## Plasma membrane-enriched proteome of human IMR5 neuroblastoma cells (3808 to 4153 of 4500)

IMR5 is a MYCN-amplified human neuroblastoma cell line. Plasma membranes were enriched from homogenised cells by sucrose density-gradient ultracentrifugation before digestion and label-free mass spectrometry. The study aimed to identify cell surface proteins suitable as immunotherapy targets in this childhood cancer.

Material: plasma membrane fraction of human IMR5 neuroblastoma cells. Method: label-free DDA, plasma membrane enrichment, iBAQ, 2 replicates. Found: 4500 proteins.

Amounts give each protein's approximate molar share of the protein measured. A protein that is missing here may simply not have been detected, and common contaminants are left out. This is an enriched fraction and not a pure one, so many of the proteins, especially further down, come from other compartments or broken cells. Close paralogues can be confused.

ADGRL3: 2.4 ppm, annotated in: cell membrane and postsynaptic cell membrane; XPO6: 2.4 ppm, annotated in: nucleus and cytoplasm; MCCC2: 2.4 ppm, annotated in: mitochondrion; COG3: 2.4 ppm, annotated in: Golgi; AMOTL1: 2.4 ppm, annotated in: cell junction and tight junction; VPS50: 2.4 ppm, annotated in: recycling endosome and membrane; COG8: 2.3 ppm, annotated in: Golgi; POLE: 2.3 ppm, annotated in: nucleus; SBF1: 2.3 ppm, annotated in: cytoplasm and perinuclear region; PPP1R15B: 2.3 ppm; DDI2: 2.3 ppm, annotated in: cytoplasm and cytosol; PCYT1A: 2.3 ppm, annotated in: cytoplasm and cytosol; CDS1: 2.3 ppm, annotated in: endoplasmic reticulum; HEATR6: 2.3 ppm; POLR3D: 2.3 ppm, annotated in: nucleus; SYNJ1: 2.3 ppm, annotated in: cytoplasm and perinuclear region; MAP6: 2.3 ppm, annotated in: cytoplasm and cytoskeleton; AS3MT: 2.3 ppm, annotated in: cytoplasm and cytosol; TAB1: 2.3 ppm, annotated in: cytoplasm and cytosol; SETDB1: 2.3 ppm, annotated in: nucleus and cytoplasm; DNM1: 2.3 ppm, annotated in: cell membrane and membrane; KCNAB1: 2.3 ppm, annotated in: cytoplasm and membrane.
SON: 2.3 ppm, annotated in: nucleus; RELN: 2.3 ppm, annotated in: secreted and extracellular space; UTP20: 2.3 ppm, annotated in: nucleus and nucleolus; ZZEF1: 2.3 ppm; KTI12: 2.3 ppm; NEDD4: 2.3 ppm, annotated in: cytoplasm and nucleus; SRRM2: 2.3 ppm, annotated in: nucleus; ATXN3: 2.3 ppm, annotated in: nucleus and lysosome; ZNF830: 2.3 ppm, annotated in: nucleus and chromosome; ZDHHC7: 2.3 ppm, annotated in: Golgi; PTPRD: 2.2 ppm, annotated in: membrane; RABL6: 2.2 ppm, annotated in: cytoplasm and nucleus; COMMD10: 2.2 ppm, annotated in: cytoplasm and nucleus; PCCB: 2.2 ppm, annotated in: mitochondrion; KNTC1: 2.2 ppm, annotated in: cytoplasm and nucleus; NECAP2: 2.2 ppm, annotated in: cytoplasmic vesicle and clathrin-coated vesicle membrane; PIR: 2.2 ppm, annotated in: nucleus and cytoplasm; SYN2: 2.2 ppm, annotated in: synapse; NOSIP: 2.2 ppm, annotated in: cytoplasm and nucleus; ANLN: 2.2 ppm, annotated in: nucleus and cytoplasm; AP3B2: 2.2 ppm, annotated in: cytoplasmic vesicle and clathrin-coated vesicle membrane; MICAL3: 2.2 ppm, annotated in: cytoplasm and cell cortex.
ACAD11: 2.2 ppm, annotated in: peroxisome and mitochondrion; GPAM: 2.2 ppm, annotated in: mitochondrion; CARD19: 2.2 ppm, annotated in: nucleus and endoplasmic reticulum; PRKX: 2.2 ppm, annotated in: cytoplasm and nucleus; TMEM63A: 2.2 ppm, annotated in: lysosome and early endosome membrane; TNPO2: 2.2 ppm, annotated in: cytoplasm and nucleus; ROCK1: 2.2 ppm, annotated in: cytoplasm and cytoskeleton; GPRC5B: 2.2 ppm, annotated in: cell membrane and cytoplasmic vesicle membrane; NAA25: 2.2 ppm, annotated in: cytoplasm; TLE4/TLE1: 2.2 ppm, annotated in: nucleus; PM20D2: 2.2 ppm; FGFR1OP2: 2.2 ppm, annotated in: cytoplasm; CDC27: 2.2 ppm, annotated in: nucleus and cytoplasm; BNIP3: 2.2 ppm, annotated in: mitochondrion; PRRC1: 2.1 ppm, annotated in: Golgi and cytoplasm; EFHD2: 2.1 ppm, annotated in: membrane raft; MAP3K7: 2.1 ppm, annotated in: cytoplasm and cell membrane; FAHD1: 2.1 ppm, annotated in: mitochondrion and cytoplasm; ATAD2: 2.1 ppm, annotated in: nucleus; DPF2: 2.1 ppm, annotated in: nucleus and cytoplasm; DCAF7: 2.1 ppm, annotated in: cytoplasm and nucleus; GTF2F1: 2.1 ppm, annotated in: nucleus.
PRRC2C: 2.1 ppm, annotated in: cytoplasm and stress granule; ACBD6: 2.1 ppm, annotated in: cytoplasm and nucleus; SYN1: 2.1 ppm, annotated in: synapse and Golgi; MARK1: 2.1 ppm, annotated in: cell membrane and cytoplasm; TYSND1: 2.1 ppm, annotated in: peroxisome; UTP6: 2.1 ppm, annotated in: nucleus and nucleolus; ZPR1: 2.1 ppm, annotated in: nucleus and nucleolus; C1orf159: 2.1 ppm, annotated in: membrane; LDLRAD3: 2.1 ppm, annotated in: cell membrane; GRIPAP1: 2.1 ppm, annotated in: early endosome membrane and recycling endosome membrane; CAST: 2.1 ppm; AAMP: 2.1 ppm, annotated in: cell membrane and cytoplasm; SLIT1: 2.1 ppm, annotated in: secreted; PES1: 2.1 ppm, annotated in: nucleus and nucleolus; GPN1: 2.1 ppm, annotated in: cytoplasm and nucleus; SYMPK: 2.1 ppm, annotated in: cytoplasm and cytoskeleton; HGH1: 2.1 ppm; KATNB1: 2.1 ppm, annotated in: cytoplasm and cytoskeleton; COG2: 2.1 ppm, annotated in: Golgi; DNTTIP2: 2.1 ppm, annotated in: nucleus and nucleolus; TTF2: 2.1 ppm, annotated in: cytoplasm and nucleus; ENTPD4: 2.1 ppm, annotated in: cytoplasmic vesicle and autophagosome membrane.
PEX6: 2.1 ppm, annotated in: cytoplasm and cytosol; CHN1: 2 ppm; TFIP11: 2 ppm, annotated in: cytoplasm and nucleus; SREBF2: 2 ppm, annotated in: endoplasmic reticulum and Golgi; TBC1D5: 2 ppm, annotated in: endosome membrane and cytoplasmic vesicle; GNL3L: 2 ppm, annotated in: nucleus and nucleolus; SEMA6A: 2 ppm, annotated in: cell membrane; SIRT2: 2 ppm, annotated in: nucleus and cytoplasm; MAP7D2: 2 ppm, annotated in: cytoplasm and cytoskeleton; ABCC10: 2 ppm, annotated in: cell membrane and basolateral cell membrane; GTF3C5: 2 ppm, annotated in: nucleus; RNFT1: 2 ppm, annotated in: endoplasmic reticulum; ADK: 2 ppm, annotated in: nucleus and cytoplasm; NCBP3: 2 ppm, annotated in: nucleus and cytoplasm; CKAP2: 2 ppm, annotated in: cytoplasm and cytoskeleton; MTPAP: 2 ppm, annotated in: cytoplasm and mitochondrion; SLC35C1: 2 ppm, annotated in: Golgi; TWNK: 2 ppm, annotated in: mitochondrion; ERN1: 2 ppm, annotated in: endoplasmic reticulum; SIKE1: 2 ppm, annotated in: cytoplasm; MANSC1: 2 ppm, annotated in: membrane; PRRC2A: 2 ppm, annotated in: cytoplasm and nucleus.
UGGT2: 2 ppm, annotated in: endoplasmic reticulum; CACNB3: 2 ppm, annotated in: cytoplasm; HERPUD2: 1.9 ppm, annotated in: membrane; NELFE: 1.9 ppm, annotated in: nucleus and chromosome; TRAPPC9: 1.9 ppm, annotated in: Golgi and endoplasmic reticulum; WDR41: 1.9 ppm, annotated in: cytoplasm; SART1: 1.9 ppm, annotated in: nucleus; ATP7B: 1.9 ppm, annotated in: Golgi and late endosome; SMARCA4: 1.9 ppm, annotated in: nucleus; HOOK3: 1.9 ppm, annotated in: cytoplasm and cytoskeleton; POMT2: 1.9 ppm, annotated in: endoplasmic reticulum; INTS3: 1.9 ppm, annotated in: nucleus and cytoplasm; VAT1L: 1.9 ppm; IDH3A: 1.9 ppm, annotated in: mitochondrion; CAMK1D: 1.9 ppm, annotated in: cytoplasm and nucleus; USP13: 1.9 ppm, annotated in: cytoplasm; HAUS6: 1.9 ppm, annotated in: cytoplasm and cytoskeleton; HEATR3: 1.9 ppm; TLNRD1: 1.9 ppm; DDX28: 1.9 ppm, annotated in: nucleus and mitochondrion; ELMO2: 1.9 ppm, annotated in: cytoplasm and cytosol; ERI3: 1.9 ppm.
ACTR3B: 1.9 ppm, annotated in: cytoplasm and cytoskeleton; TMEM62: 1.9 ppm, annotated in: membrane; NBEA: 1.9 ppm, annotated in: cytoplasm and membrane; SNX14: 1.9 ppm, annotated in: lysosome and late endosome membrane; AATF: 1.9 ppm, annotated in: nucleus and nucleolus; PEX5: 1.9 ppm, annotated in: cytoplasm and cytosol; PDS5B: 1.9 ppm, annotated in: nucleus; YLPM1: 1.9 ppm, annotated in: nucleus; THOP1: 1.9 ppm, annotated in: cytoplasm; PMPCA: 1.9 ppm, annotated in: mitochondrion; TNIK: 1.9 ppm, annotated in: nucleus and cytoplasm; RBM34: 1.9 ppm, annotated in: nucleus and nucleolus; BECN1: 1.9 ppm, annotated in: cytoplasm and Golgi; LARS2: 1.9 ppm, annotated in: mitochondrion; RSRC1: 1.9 ppm, annotated in: nucleus and cytoplasm; GRM5: 1.9 ppm, annotated in: cell membrane; CLPX: 1.8 ppm, annotated in: mitochondrion; AAK1: 1.8 ppm, annotated in: cell membrane and membrane; HPSE: 1.8 ppm, annotated in: lysosome and secreted; PRPF3: 1.8 ppm, annotated in: nucleus; SLC25A46: 1.8 ppm, annotated in: mitochondrion; RBSN: 1.8 ppm, annotated in: cell membrane and early endosome membrane.
PDS5A: 1.8 ppm, annotated in: nucleus; WTAP: 1.8 ppm, annotated in: nucleus and nucleoplasm; CEP41: 1.8 ppm, annotated in: cytoplasm and cytoskeleton; CARMIL2: 1.8 ppm, annotated in: cytoplasm and cytoskeleton; NOP14: 1.8 ppm, annotated in: nucleus and nucleolus; KIF11: 1.8 ppm, annotated in: cytoplasm and cytoskeleton; LRRN3: 1.8 ppm, annotated in: membrane; FNBP4: 1.8 ppm; MMTAG2: 1.8 ppm; COASY: 1.8 ppm, annotated in: cytoplasm and mitochondrion; EIF4ENIF1: 1.8 ppm, annotated in: cytoplasm and p-body; THOC1: 1.8 ppm, annotated in: nucleus and nucleoplasm; LIN28B: 1.8 ppm, annotated in: nucleus and nucleolus; PSD: 1.8 ppm, annotated in: cell membrane and cell projection; SMYD5: 1.8 ppm, annotated in: cytoplasm; SFXN5: 1.8 ppm, annotated in: mitochondrion; TLE3: 1.7 ppm, annotated in: nucleus; RPRD2: 1.7 ppm; CNKSR2: 1.7 ppm, annotated in: cytoplasm and membrane; NT5C2: 1.7 ppm, annotated in: cytoplasm and cytosol; RBM26: 1.7 ppm; MKI67: 1.7 ppm, annotated in: chromosome and nucleus.
NGLY1: 1.7 ppm, annotated in: cytoplasm; PTPN9: 1.7 ppm, annotated in: cytoplasm; HDHD2: 1.7 ppm; FRAS1: 1.7 ppm, annotated in: cell membrane; LRFN4: 1.7 ppm, annotated in: membrane; PAK4: 1.7 ppm, annotated in: cytoplasm; DPP9: 1.7 ppm, annotated in: cytoplasm and cytosol; EDEM3: 1.7 ppm, annotated in: endoplasmic reticulum; USP20: 1.7 ppm, annotated in: cytoplasm and endoplasmic reticulum; PGP: 1.7 ppm; ST3GAL2: 1.7 ppm, annotated in: Golgi and secreted; PPM1A: 1.7 ppm, annotated in: nucleus and cytoplasm; SMPD2: 1.7 ppm, annotated in: cell membrane; PARVA: 1.7 ppm, annotated in: cell junction and focal adhesion; MTMR1: 1.7 ppm, annotated in: cell membrane and cytoplasm; NHEJ1: 1.7 ppm, annotated in: nucleus and chromosome; PEX13: 1.7 ppm, annotated in: peroxisome; ADGRA3: 1.7 ppm, annotated in: membrane; NOL11: 1.7 ppm, annotated in: nucleus and nucleolus; POMT1: 1.7 ppm, annotated in: endoplasmic reticulum; UBAP2: 1.6 ppm, annotated in: nucleus and chromosome; MMP16: 1.6 ppm, annotated in: cell membrane and secreted.
PPFIA2: 1.6 ppm, annotated in: cytoplasm and cell surface; YTHDF1: 1.6 ppm, annotated in: cytoplasm and p-body; PXN: 1.6 ppm, annotated in: cytoplasm and cytoskeleton; CAMK2B: 1.6 ppm, annotated in: cytoplasm and cytoskeleton; SPOUT1: 1.6 ppm, annotated in: cytoplasm and cytoskeleton; PRRC2B: 1.6 ppm; DDX24: 1.6 ppm, annotated in: cytoplasm and nucleus; UBA6: 1.6 ppm; CRK: 1.6 ppm, annotated in: cytoplasm and cell membrane; HMMR: 1.6 ppm, annotated in: cell surface and cytoplasm; MON2: 1.6 ppm, annotated in: early endosome membrane; GTF3C1: 1.6 ppm, annotated in: nucleus; ZNF598: 1.6 ppm, annotated in: cytoplasm and cytosol; RIOK1: 1.6 ppm, annotated in: cytoplasm and cytosol; ME1: 1.6 ppm, annotated in: cytoplasm; BAG5: 1.6 ppm; CEP97: 1.6 ppm, annotated in: cytoplasm and cytoskeleton; GCDH: 1.6 ppm, annotated in: mitochondrion; MPHOSPH10: 1.6 ppm, annotated in: nucleus and nucleolus; MDN1: 1.6 ppm, annotated in: nucleus and nucleolus; TTC27: 1.6 ppm; MTCL2: 1.6 ppm, annotated in: cytoplasm and cytoskeleton.
FNBP1: 1.6 ppm, annotated in: cytoplasm and cytoskeleton; AKAP8: 1.6 ppm, annotated in: nucleus and nucleolus; FURIN: 1.6 ppm, annotated in: Golgi and cell membrane; DHX8: 1.6 ppm, annotated in: nucleus; PUM1: 1.6 ppm, annotated in: cytoplasm and p-body; GLYR1: 1.6 ppm, annotated in: nucleus and chromosome; NKRF: 1.6 ppm, annotated in: nucleus and nucleolus; MAGI1: 1.6 ppm, annotated in: cell junction and tight junction; DAGLA: 1.6 ppm, annotated in: cell membrane and postsynaptic density membrane; CNOT11: 1.6 ppm, annotated in: cytoplasm and nucleus; ECHDC1: 1.6 ppm, annotated in: cytoplasm and cytosol; RIOX2: 1.6 ppm, annotated in: nucleus and nucleolus; RCOR1: 1.5 ppm, annotated in: nucleus; DIS3: 1.5 ppm, annotated in: cytoplasm and nucleus; RELL2: 1.5 ppm, annotated in: cell membrane; MORC2: 1.5 ppm, annotated in: nucleus and cytoplasm; TRIM33: 1.5 ppm, annotated in: nucleus; ALDH5A1: 1.5 ppm, annotated in: mitochondrion; DGKB: 1.5 ppm, annotated in: postsynaptic cell membrane and cell membrane; DLG3: 1.5 ppm; GCLC: 1.5 ppm; MINDY1: 1.5 ppm.
TPR: 1.5 ppm, annotated in: nucleus and nuclear pore complex; CTTNBP2NL: 1.5 ppm, annotated in: cell projection and lamellipodium; SHISA2: 1.5 ppm, annotated in: endoplasmic reticulum; LOX: 1.5 ppm, annotated in: secreted and extracellular space; DDX50: 1.5 ppm, annotated in: nucleus and nucleolus; TMEM177: 1.5 ppm, annotated in: mitochondrion; IGDCC4: 1.5 ppm, annotated in: cell membrane; LRWD1: 1.5 ppm, annotated in: nucleus and chromosome; TMEM67: 1.5 ppm, annotated in: cell membrane and endoplasmic reticulum; DCP1A: 1.5 ppm, annotated in: cytoplasm and p-body; RPP38: 1.5 ppm, annotated in: nucleus and nucleolus; TNFRSF1A: 1.5 ppm, annotated in: cell membrane and Golgi; GSTCD: 1.5 ppm, annotated in: cytoplasm; IFRD1: 1.5 ppm; MINK1: 1.5 ppm, annotated in: cytoplasm and postsynaptic density; OGDHL: 1.5 ppm, annotated in: mitochondrion; TBC1D4: 1.5 ppm, annotated in: cytoplasm; SKIC3: 1.5 ppm, annotated in: cytoplasm and nucleus; POLRMT: 1.5 ppm, annotated in: mitochondrion; CDC40: 1.5 ppm, annotated in: nucleus; ACOT9: 1.5 ppm, annotated in: mitochondrion; PRKG2: 1.5 ppm, annotated in: apical cell membrane.
DMXL2: 1.5 ppm, annotated in: cytoplasmic vesicle and secretory vesicle; PHIP: 1.5 ppm, annotated in: nucleus; TATDN1: 1.4 ppm, annotated in: nucleus; MEX3A: 1.4 ppm, annotated in: cytoplasm and nucleus; WDR54: 1.4 ppm, annotated in: vesicle and cytoplasm; RPUSD3: 1.4 ppm, annotated in: mitochondrion; MLH1: 1.4 ppm, annotated in: nucleus and chromosome; AMPH: 1.4 ppm, annotated in: cytoplasmic vesicle and secretory vesicle; OSBPL11: 1.4 ppm, annotated in: late endosome membrane and Golgi; DBT: 1.4 ppm, annotated in: mitochondrion; DDX42: 1.4 ppm, annotated in: cytoplasm and nucleus; MTMR9: 1.4 ppm, annotated in: cytoplasm and cell projection; YTHDC2: 1.4 ppm, annotated in: cytoplasm and perinuclear region; CHD1L: 1.4 ppm, annotated in: nucleus and chromosome; RALGAPB: 1.4 ppm; TRAF4: 1.4 ppm, annotated in: cytoplasm and nucleus; EPHB6: 1.4 ppm, annotated in: membrane and secreted; GATA3: 1.4 ppm, annotated in: nucleus; NELFCD: 1.4 ppm, annotated in: nucleus; HYCC2: 1.4 ppm, annotated in: cytoplasm and cytosol; MDGA2: 1.4 ppm, annotated in: cell membrane; MAP3K20: 1.4 ppm, annotated in: cytoplasm and nucleus.
PEX1: 1.4 ppm, annotated in: cytoplasm and cytosol; MTR: 1.4 ppm, annotated in: cytoplasm; ESF1: 1.4 ppm, annotated in: nucleus and nucleolus; KIF13B: 1.4 ppm, annotated in: cytoplasm and cytoskeleton; TRMT11: 1.4 ppm, annotated in: cytoplasm; GLCCI1: 1.4 ppm; GABRA5: 1.4 ppm, annotated in: postsynaptic cell membrane and cell membrane; NEPRO: 1.4 ppm, annotated in: nucleus and nucleolus; CTBP1: 1.4 ppm, annotated in: cytoplasm and nucleus; KIAA2012: 1.4 ppm; RFC1: 1.4 ppm, annotated in: nucleus; XRN2: 1.4 ppm, annotated in: nucleus and nucleolus; TTC8: 1.4 ppm, annotated in: cytoplasm and cytoskeleton; VPS26C: 1.4 ppm, annotated in: endosome; ZDHHC16: 1.4 ppm, annotated in: endoplasmic reticulum; PRKCE: 1.3 ppm, annotated in: cytoplasm and cytoskeleton; HIRIP3: 1.3 ppm, annotated in: nucleus; STK3: 1.3 ppm, annotated in: cytoplasm and nucleus; TACC2: 1.3 ppm, annotated in: cytoplasm and nucleus; NOMO2/NOMO3: 1.3 ppm, annotated in: endoplasmic reticulum; TMEM223: 1.3 ppm, annotated in: mitochondrion; SUPT6H: 1.3 ppm, annotated in: nucleus.
MTARC2: 1.3 ppm, annotated in: mitochondrion and peroxisome; RXYLT1: 1.3 ppm, annotated in: Golgi; MAPRE3: 1.3 ppm, annotated in: cytoplasm and cytoskeleton; MEGF8: 1.3 ppm, annotated in: membrane; TBC1D9B: 1.3 ppm, annotated in: membrane; RAB11FIP5: 1.3 ppm, annotated in: cytoplasm and recycling endosome membrane; HTT: 1.3 ppm, annotated in: cytoplasm and nucleus; CAP2: 1.3 ppm, annotated in: cell membrane; HK2: 1.3 ppm, annotated in: mitochondrion and cytoplasm; TUBGCP4: 1.3 ppm, annotated in: cytoplasm and cytoskeleton; RNF214: 1.3 ppm; TXNDC16: 1.3 ppm, annotated in: secreted and endoplasmic reticulum; GTF3C2: 1.3 ppm, annotated in: nucleus; SMCR8: 1.3 ppm, annotated in: cytoplasm and nucleus; AKT1: 1.3 ppm, annotated in: cytoplasm and nucleus; ST3GAL1: 1.3 ppm, annotated in: Golgi and secreted; BRD2: 1.3 ppm, annotated in: nucleus and chromosome; TAB2: 1.3 ppm, annotated in: membrane and endosome membrane; XPO4: 1.3 ppm, annotated in: cytoplasm and nucleus; CTSF: 1.3 ppm, annotated in: lysosome; SEMA5A: 1.3 ppm, annotated in: membrane; GNL1: 1.3 ppm.
LRIG3: 1.3 ppm, annotated in: cell membrane and cytoplasmic vesicle membrane; RGPD3/RGPD4: 1.3 ppm; KCNAB2: 1.3 ppm, annotated in: cytoplasm and membrane; PLXNB3: 1.3 ppm, annotated in: cell membrane; INPP4A: 1.3 ppm, annotated in: early endosome membrane and recycling endosome membrane; ASH2L: 1.2 ppm, annotated in: nucleus; LAMA5: 1.2 ppm, annotated in: secreted and extracellular space; YJU2: 1.2 ppm, annotated in: nucleus; PCID2: 1.2 ppm, annotated in: cytoplasm and nucleus; CXCR4: 1.2 ppm, annotated in: cell membrane and cell junction; EIF4E2: 1.2 ppm, annotated in: cytoplasm and p-body; ABRAXAS2: 1.2 ppm, annotated in: cytoplasm and nucleus; ADGRB3: 1.2 ppm, annotated in: cell membrane; GOLGA1: 1.2 ppm, annotated in: Golgi and cytoplasmic vesicle; CEP78: 1.2 ppm, annotated in: cytoplasm and cytoskeleton; SH3TC1: 1.2 ppm.